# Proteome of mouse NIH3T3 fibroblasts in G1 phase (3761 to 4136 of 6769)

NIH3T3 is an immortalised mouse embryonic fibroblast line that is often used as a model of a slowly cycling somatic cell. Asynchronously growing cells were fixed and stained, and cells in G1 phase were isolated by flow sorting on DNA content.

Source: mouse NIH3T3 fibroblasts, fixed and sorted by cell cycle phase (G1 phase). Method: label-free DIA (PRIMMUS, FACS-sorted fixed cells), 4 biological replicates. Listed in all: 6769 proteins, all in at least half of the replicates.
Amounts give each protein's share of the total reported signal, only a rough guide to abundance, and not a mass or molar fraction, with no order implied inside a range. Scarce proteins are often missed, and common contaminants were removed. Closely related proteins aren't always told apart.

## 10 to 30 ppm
Abcb7, Iron-sulfur clusters transporter ABCB7, mitochondrial
Abhd1, Protein ABHD1
Abhd14b, Putative protein-lysine deacylase ABHD14B
Abr, Active breakpoint cluster region-related protein
Abt1, Activator of basal transcription 1
Acox1, Peroxisomal acyl-coenzyme A oxidase 1
Aen, Apoptosis-enhancing nuclease
Agpat1, 1-acyl-sn-glycerol-3-phosphate acyltransferase alpha
Akt3, RAC-gamma serine/threonine-protein kinase
Alg6, Dolichyl pyrophosphate Man9GlcNAc2 alpha-1,3-glucosyltransferase
Amacr, Alpha-methylacyl-CoA racemase
Anapc7, Anaphase-promoting complex subunit 7
Ankmy2, Ankyrin repeat and MYND domain-containing protein 2
Ankrd46, Ankyrin repeat domain-containing protein 46
Antkmt, Adenine nucleotide translocase lysine N-methyltransferase
Apbb2, Amyloid beta precursor protein binding family B member 2
Apip, Methylthioribulose-1-phosphate dehydratase
Appl1, DCC-interacting protein 13-alpha
Appl2, DCC-interacting protein 13-beta
Arhgap5, Rho GTPase-activating protein 5
Arhgef10, Rho guanine nucleotide exchange factor 10
Ark2n, Protein ARK2N
Arl6ip6, ADP-ribosylation factor-like protein 6-interacting protein 6
Ascc1, Activating signal cointegrator 1 complex subunit 1
Atf7, Cyclic AMP-dependent transcription factor ATF-7
Atg16l1, Autophagy-related protein 16-1
Atg9a, Autophagy-related protein 9A
Atp5if1, ATPase inhibitor, mitochondrial
Aup1, Lipid droplet-regulating VLDL assembly factor AUP1
B3glct, Beta-1,3-glucosyltransferase
Babam2, BRISC and BRCA1-A complex member 2
Baz2b, Bromodomain adjacent to zinc finger domain protein 2B
Bin3, Bridging integrator 3
Bloc1s2, Biogenesis of lysosome-related organelles complex 1 subunit 2
Brap, BRCA1-associated protein
Brd3, Bromodomain-containing protein 3
Bri3bp, BRI3-binding protein
Bud23, 18S rRNA (guanine-N(7))-methyltransferase
Cab39l, Calcium-binding protein 39-like
Camk1, Calcium/calmodulin-dependent protein kinase type 1
Camk1d, Calcium/calmodulin-dependent protein kinase type 1D
Casc3, Protein CASC3
Cask, Peripheral plasma membrane protein CASK
Cbr4, 3-oxoacyl-[acyl-carrier-protein] reductase
Cc2d1b, Coiled-coil and C2 domain-containing protein 1B
Ccdc127, Coiled-coil domain-containing protein 127
Ccnl2, Cyclin-L2
Cd63, CD63 antigen
Cdh11, Cadherin-11
Cdk2ap1, Cyclin-dependent kinase 2-associated protein 1
Cdkn1b, Cyclin-dependent kinase inhibitor 1B
Cdkn2c, Cyclin-dependent kinase 4 inhibitor C
Cebpd, CCAAT/enhancer-binding protein delta
Cep131, Centrosomal protein of 131 kDa
Cetn3, Centrin-3
Chid1, Chitinase domain-containing protein 1
Cnot8, CCR4-NOT transcription complex subunit 8
Cnpy3, Protein canopy homolog 3
Cog2, Conserved oligomeric Golgi complex subunit 2
Cog6, Conserved oligomeric Golgi complex subunit 6
Cog8, Conserved oligomeric Golgi complex subunit 8
Col16a1, Collagen alpha-1(XVI) chain
Commd1, COMM domain-containing protein 1
Commd9, COMM domain-containing protein 9
Comtd1, Catechol O-methyltransferase domain-containing protein 1
Cops7b, COP9 signalosome complex subunit 7b
Coro7, Coronin-7
Cpt1a, Carnitine O-palmitoyltransferase 1, liver isoform
Creld2, Protein disulfide isomerase Creld2
Crlf1, Cytokine receptor-like factor 1
Csnk1g1, Casein kinase I isoform gamma-1
Ctu2, Cytoplasmic tRNA 2-thiolation protein 2
Cuedc2, CUE domain-containing protein 2
Cwc25, Pre-mRNA-splicing factor CWC25 homolog
Cyld, Ubiquitin carboxyl-terminal hydrolase CYLD
Dapk3, Death-associated protein kinase 3
Dcaf1, DDB1- and CUL4-associated factor 1
Dcp1a, mRNA-decapping enzyme 1A
Ddx49, Probable ATP-dependent RNA helicase DDX49
Dennd2b, DENN domain-containing protein 2B
Dgat1, Diacylglycerol O-acyltransferase 1
Dhx8, ATP-dependent RNA helicase DHX8
Diaph3, Protein diaphanous homolog 3
Dnajc17, DnaJ homolog subfamily C member 17
Dnajc24, DnaJ homolog subfamily C member 24
Dnmt3a, DNA (cytosine-5)-methyltransferase 3A
Dock8, Dedicator of cytokinesis protein 8
Dph5, Diphthine methyl ester synthase
Dtna, Dystrobrevin alpha
Dusp3, Dual specificity protein phosphatase 3
Dynlt1, Dynein light chain Tctex-type 1
Ebf3, Transcription factor COE3
Ecsit, Evolutionarily conserved signaling intermediate in Toll pathway, mitochondrial
Edc3, Enhancer of mRNA-decapping protein 3
Ei24, Etoposide-induced protein 2.4
Elp4, Elongator complex protein 4
Ephb3, Ephrin type-B receptor 3
Eppk1, Epiplakin
Eri3, ERI1 exoribonuclease 3
Evi5, Ecotropic viral integration site 5 protein
Exoc1, Exocyst complex component 1
Fam210a, Protein FAM210A
Fanci, Fanconi anemia group I protein homolog
Fbxo38, F-box only protein 38
Fnbp4, Formin-binding protein 4
Frmd4a, FERM domain-containing protein 4A
Frs2, Fibroblast growth factor receptor substrate 2
Fsaf1, 40S small subunit processome assembly factor 1
Fxyd5, FXYD domain-containing ion transport regulator 5
Fzd2, Frizzled-2
Gcc2, GRIP and coiled-coil domain-containing protein 2
Gcfc2, Intron Large complex component GCFC2
Gemin2, Gem-associated protein 2
Gga2, ADP-ribosylation factor-binding protein GGA2
Gimap8, GTPase IMAP family member 8
Gins3, DNA replication complex GINS protein PSF3
Git2, ARF GTPase-activating protein GIT2
Gldc, Glycine dehydrogenase (decarboxylating), mitochondrial
Gnao1, Guanine nucleotide-binding protein G(o) subunit alpha
Gng10, Guanine nucleotide-binding protein G(I)/G(S)/G(O) subunit gamma-10
Golph3, Golgi phosphoprotein 3
Gopc, Golgi-associated PDZ and coiled-coil motif-containing protein
Gpn3, GPN-loop GTPase 3
Grb14, Growth factor receptor-bound protein 14
Gtf3c4, General transcription factor 3C polypeptide 4
Hars2, Histidine--tRNA ligase, mitochondrial
Haus8, HAUS augmin-like complex subunit 8
Hck, Tyrosine-protein kinase HCK
Hebp1, Heme-binding protein 1
Herc2, E3 ubiquitin-protein ligase HERC2
Hic2, Hypermethylated in cancer 2 protein
Hmgn5, High mobility group nucleosome-binding domain-containing protein 5
Hsd17b7, 3-keto-steroid reductase/17-beta-hydroxysteroid dehydrogenase 7
Hspa2, Heat shock-related 70 kDa protein 2
Ift22, Intraflagellar transport protein 22 homolog
Il1rap, Interleukin-1 receptor accessory protein
Il6st, Interleukin-6 receptor subunit beta
Ints12, Integrator complex subunit 12
Ints14, Integrator complex subunit 14
Irf2bp1, Interferon regulatory factor 2-binding protein 1
Irf2bpl, Probable E3 ubiquitin-protein ligase IRF2BPL
Irf3, Interferon regulatory factor 3
Irgq, Immunity-related GTPase family Q protein
Isca2, Iron-sulfur cluster assembly 2 homolog, mitochondrial
Isg20l2, Interferon-stimulated 20 kDa exonuclease-like 2
Isoc2a, Isochorismatase domain-containing protein 2A
Itch, E3 ubiquitin-protein ligase Itchy
Kat6a, Histone acetyltransferase KAT6A
Kct2, Keratinocyte-associated transmembrane protein 2
Kdelr2, ER lumen protein-retaining receptor 2
Kif20b, Kinesin-like protein KIF20B
Kin, DNA/RNA-binding protein KIN17
Kmt2d, Histone-lysine N-methyltransferase 2D
Knstrn, Small kinetochore-associated protein
Kyat3, Kynurenine--oxoglutarate transaminase 3
Lamtor2, Ragulator complex protein LAMTOR2
Lbh, Protein LBH
Lgalsl, Galectin-related protein
Limd2, LIM domain-containing protein 2
Llgl1, Lethal(2) giant larvae protein homolog 1
Lmf1, Lipase maturation factor 1
Lonp2, Lon protease homolog 2, peroxisomal
Lrrfip2, Leucine-rich repeat flightless-interacting protein 2
Maip1, m-AAA protease-interacting protein 1, mitochondrial
Malsu1, Mitochondrial assembly of ribosomal large subunit protein 1
Man2c1, Alpha-mannosidase 2C1
Map2k6, Dual specificity mitogen-activated protein kinase kinase 6
Map3k4, Mitogen-activated protein kinase kinase kinase 4
Map3k7, Mitogen-activated protein kinase kinase kinase 7
Mavs, Mitochondrial antiviral-signaling protein
Mbnl3, Muscleblind-like protein 3
Mboat7, Membrane-bound acylglycerophosphatidylinositol O-acyltransferase MBOAT7
Mdp1, Magnesium-dependent phosphatase 1
Med23, Mediator of RNA polymerase II transcription subunit 23
Mettl13, eEF1A lysine and N-terminal methyltransferase
Mgat1, Alpha-1,3-mannosyl-glycoprotein 2-beta-N-acetylglucosaminyltransferase
Mgst3, Glutathione S-transferase 3, mitochondrial
Mical1, [F-actin]-monooxygenase MICAL1
Micu1, Calcium uptake protein 1, mitochondrial
Midn, Midnolin
Mindy3, Ubiquitin carboxyl-terminal hydrolase MINDY-3
Mmab, Corrinoid adenosyltransferase MMAB
Mmgt1, ER membrane protein complex subunit 5
Mns1, Meiosis-specific nuclear structural protein 1
Morc3, MORC family CW-type zinc finger protein 3
Mrm3, rRNA methyltransferase 3, mitochondrial
Mrpl30, Large ribosomal subunit protein uL30m
Mrpl34, Large ribosomal subunit protein bL34m
Mrps2, Small ribosomal subunit protein uS2m
Msra, Mitochondrial peptide methionine sulfoxide reductase
Mtif2, Translation initiation factor IF-2, mitochondrial
Mtmr3, Phosphatidylinositol-3,5-bisphosphate 3-phosphatase MTMR3
Mtor, Serine/threonine-protein kinase mTOR
Mtres1, Mitochondrial transcription rescue factor 1
Mvk, Mevalonate kinase
Mycbp2, E3 ubiquitin-protein ligase MYCBP2
Myd88, Myeloid differentiation primary response protein MyD88
Mylk, Myosin light chain kinase, smooth muscle
Mzt2, Mitotic-spindle organizing protein 2
Naa16, N-alpha-acetyltransferase 16, NatA auxiliary subunit
Nat2, Arylamine N-acetyltransferase 2
Natd1, Protein NATD1
Ncapd3, Condensin-2 complex subunit D3
Ndufa3, NADH dehydrogenase [ubiquinone] 1 alpha subcomplex subunit 3
Ndufaf7, Protein arginine methyltransferase NDUFAF7, mitochondrial
Ndufb3, NADH dehydrogenase [ubiquinone] 1 beta subcomplex subunit 3
Ndufs6, NADH dehydrogenase [ubiquinone] iron-sulfur protein 6, mitochondrial
Nectin2, Nectin-2
Nfat5, Nuclear factor of activated T-cells 5
Nfyc, Nuclear transcription factor Y subunit gamma
Nol8, Nucleolar protein 8
Nt5dc1, 5'-nucleotidase domain-containing protein 1
Orc2, Origin recognition complex subunit 2
Ostc, Oligosaccharyltransferase complex subunit OSTC
Parp12, Protein mono-ADP-ribosyltransferase PARP12
Parp4, Protein mono-ADP-ribosyltransferase PARP4
Patl1, Protein PAT1 homolog 1
Pclaf, PCNA-associated factor
Pdrg1, p53 and DNA damage-regulated protein 1
Pex19, Peroxisomal biogenesis factor 19
Phf14, PHD finger protein 14
Pip4k2c, Phosphatidylinositol 5-phosphate 4-kinase type-2 gamma
Pir, Pirin
Plat, Tissue-type plasminogen activator
Plod2, Procollagen-lysine,2-oxoglutarate 5-dioxygenase 2
Pmf1, Polyamine-modulated factor 1
Polr1f, DNA-directed RNA polymerase I subunit RPA43
Polr1g, DNA-directed RNA polymerase I subunit RPA34
Polr2m, DNA-directed RNA polymerase II subunit GRINL1A
Polr3f, DNA-directed RNA polymerase III subunit RPC6
Pomp, Proteasome maturation protein
Pou5f1, POU domain, class 5, transcription factor 1
Ppil2, RING-type E3 ubiquitin-protein ligase PPIL2
Ppm1l, Protein phosphatase 1L
Ppp1r21, Protein phosphatase 1 regulatory subunit 21
Ppp1r35, Protein phosphatase 1 regulatory subunit 35
Ppp2r2d, Serine/threonine-protein phosphatase 2A 55 kDa regulatory subunit B delta isoform
Ppt1, Palmitoyl-protein thioesterase 1
Prkab1, 5'-AMP-activated protein kinase subunit beta-1
Prph, Peripherin
Psmg3, Proteasome assembly chaperone 3
Ptcd2, Pentatricopeptide repeat-containing protein 2, mitochondrial
Ptpn21, Tyrosine-protein phosphatase non-receptor type 21
Ptpn9, Tyrosine-protein phosphatase non-receptor type 9
Ptrh1, Probable peptidyl-tRNA hydrolase
Pycr1, Pyrroline-5-carboxylate reductase 1, mitochondrial
Q3TQI7, Splicing factor C9orf78 homolog
Q8C5K5, Uncharacterized protein CXorf38 homolog
Q8K039, Uncharacterized protein KIAA1143 homolog
Qpctl, Glutaminyl-peptide cyclotransferase-like protein
Qtrt1, Queuine tRNA-ribosyltransferase catalytic subunit 1
Rab3ip, Rab-3A-interacting protein
Raf1, RAF proto-oncogene serine/threonine-protein kinase
Ralb, Ras-related protein Ral-B
Rbbp5, Retinoblastoma-binding protein 5
Rbbp6, E3 ubiquitin-protein ligase RBBP6
Rbm33, RNA-binding protein 33
Recql, ATP-dependent DNA helicase Q1
Rel, Proto-oncogene c-Rel
Rida, 2-iminobutanoate/2-iminopropanoate deaminase
Rilpl1, RILP-like protein 1
Riok1, Serine/threonine-protein kinase RIO1
Riok2, Serine/threonine-protein kinase RIO2
Riox1, Ribosomal oxygenase 1
Ripor1, Rho family-interacting cell polarization regulator 1
Rpap1, RNA polymerase II-associated protein 1
Rps6ka5, Ribosomal protein S6 kinase alpha-5
Rptor, Regulatory-associated protein of mTOR
Rrp36, Ribosomal RNA processing protein 36 homolog
Rxrb, Retinoic acid receptor RXR-beta
Sap130, Histone deacetylase complex subunit SAP130
Scap, Sterol regulatory element-binding protein cleavage-activating protein
Scarf2, Scavenger receptor class F member 2
Selenof, Selenoprotein F
Serpinb2, Plasminogen activator inhibitor 2, macrophage
Setd1b, Histone-lysine N-methyltransferase SETD1B
Setdb1, Histone-lysine N-methyltransferase SETDB1
Sfswap, Splicing factor, suppressor of white-apricot homolog
Sgcd, Delta-sarcoglycan
Sh3bp4, SH3 domain-binding protein 4
Sh3pxd2a, SH3 and PX domain-containing protein 2A
Sh3tc2, SH3 domain and tetratricopeptide repeat-containing protein 2
Shank2, SH3 and multiple ankyrin repeat domains protein 2
Sigmar1, Sigma non-opioid intracellular receptor 1
Slbp, Histone RNA hairpin-binding protein
Slc19a2, Thiamine transporter 1
Slc33a1, Acetyl-coenzyme A transporter 1
Slc5a3, Sodium/myo-inositol cotransporter
Slit3, Slit homolog 3 protein
Slmap, Sarcolemmal membrane-associated protein
Slu7, Pre-mRNA-splicing factor SLU7
Smpd4, Sphingomyelin phosphodiesterase 4
Snx15, Sorting nexin-15
Snx30, Sorting nexin-30
Sos1, Son of sevenless homolog 1
Spag5, Sperm-associated antigen 5
Spast, Spastin
Spdef, SAM pointed domain-containing Ets transcription factor
Spout1, 28S rRNA (uridine-N(3))-methyltransferase
Srgap2, SLIT-ROBO Rho GTPase-activating protein 2
Ss18, Protein SSXT
Stambpl1, AMSH-like protease
Stx4, Syntaxin-4
Suds3, Sin3 histone deacetylase corepressor complex component SDS3
Sufu, Suppressor of fused homolog
Surf2, Surfeit locus protein 2
Synj1, Synaptojanin-1
Sypl1, Synaptophysin-like protein 1
Taf7, Transcription initiation factor TFIID subunit 7
Taf8, Transcription initiation factor TFIID subunit 8
Tapbp, Tapasin
Tarbp2, RISC-loading complex subunit TARBP2
Tat, Tyrosine aminotransferase
Tbc1d1, TBC1 domain family member 1
Tbc1d23, TBC1 domain family member 23
Tbc1d5, TBC1 domain family member 5
Tcf12, Transcription factor 12
Tcf3, Transcription factor E2-alpha
Tdrd3, Tudor domain-containing protein 3
Tex264, Testis-expressed protein 264 homolog
Thg1l, Probable tRNA(His) guanylyltransferase
Thyn1, Thymocyte nuclear protein 1
Timm10b, Mitochondrial import inner membrane translocase subunit Tim10 B
Timm21, Mitochondrial import inner membrane translocase subunit Tim21
Timm29, Mitochondrial import inner membrane translocase subunit Tim29
Timmdc1, Complex I assembly factor TIMMDC1, mitochondrial
Tmem63a, Mechanosensitive cation channel TMEM63A
Tmem97, Sigma intracellular receptor 2
Tnrc6a, Trinucleotide repeat-containing gene 6A protein
Tnrc6b, Trinucleotide repeat-containing gene 6B protein
Tns2, Tensin-2
Tom1l2, TOM1-like protein 2
Trappc1, Trafficking protein particle complex subunit 1
Trappc12, Trafficking protein particle complex subunit 12
Trappc5, Trafficking protein particle complex subunit 5
Trappc6b, Trafficking protein particle complex subunit 6B
Trappc9, Trafficking protein particle complex subunit 9
Trim56, E3 ubiquitin-protein ligase TRIM56
Trrap, Transformation/transcription domain-associated protein
Ttc3, E3 ubiquitin-protein ligase TTC3
Ttc4, Tetratricopeptide repeat protein 4
Ttpal, Alpha-tocopherol transfer protein-like
Uaca, Uveal autoantigen with coiled-coil domains and ankyrin repeats
Ubap1, Ubiquitin-associated protein 1
Ube2a, Ubiquitin-conjugating enzyme E2 A
Ube2g1, Ubiquitin-conjugating enzyme E2 G1
Ube3b, Ubiquitin-protein ligase E3B
Ubr1, E3 ubiquitin-protein ligase UBR1
Ubr7, Putative E3 ubiquitin-protein ligase UBR7
Uevld, Ubiquitin-conjugating enzyme E2 variant 3
Ufsp2, Ufm1-specific protease 2
Unc13d, Protein unc-13 homolog D
Upf2, Regulator of nonsense transcripts 2
Usp16, Ubiquitin carboxyl-terminal hydrolase 16
Usp24, Ubiquitin carboxyl-terminal hydrolase 24
Usp25, Ubiquitin carboxyl-terminal hydrolase 25
Uxs1, UDP-glucuronic acid decarboxylase 1
Vasn, Vasorin
Virma, Protein virilizer homolog
Vps16, Vacuolar protein sorting-associated protein 16 homolog
Vps26c, Vacuolar protein sorting-associated protein 26C
Vps72, Vacuolar protein sorting-associated protein 72 homolog
Wapl, Wings apart-like protein homolog
Washc3, WASH complex subunit 3
Wdfy1, WD repeat and FYVE domain-containing protein 1
Wdr91, WD repeat-containing protein 91
Wfs1, Wolframin
Wipi1, WD repeat domain phosphoinositide-interacting protein 1
Xlr, X-linked lymphocyte-regulated protein PM1
Yes1, Tyrosine-protein kinase Yes
Yrdc, Threonylcarbamoyl-AMP synthase
Zbtb8os, Protein archease
Zdhhc5, Palmitoyltransferase ZDHHC5
Zfand6, AN1-type zinc finger protein 6
Zfp36l1, mRNA decay activator protein ZFP36L1
Znf24, Zinc finger protein 24